DNAJB3 (DnaJ homolog subfamily B member 3), Homo sapiens

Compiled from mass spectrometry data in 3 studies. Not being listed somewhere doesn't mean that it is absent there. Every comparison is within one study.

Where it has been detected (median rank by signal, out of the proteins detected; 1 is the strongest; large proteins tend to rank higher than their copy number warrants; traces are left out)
* MO3.13 cells	#1400 of 3200 (1 study)

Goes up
* Q-VD-OPh vs DMSO vehicle, in normal human epidermal keratinocytes cultured from neonatal foreskin: quantified only in Q-VD-OPh (n=3)
* TGFb1 (20 ng/ml, 5 h) vs untreated, both with SETDB1 knockdown, in conditioned medium of immortalized Duchenne muscular dystrophy human myotubes: 2.3x (n=3)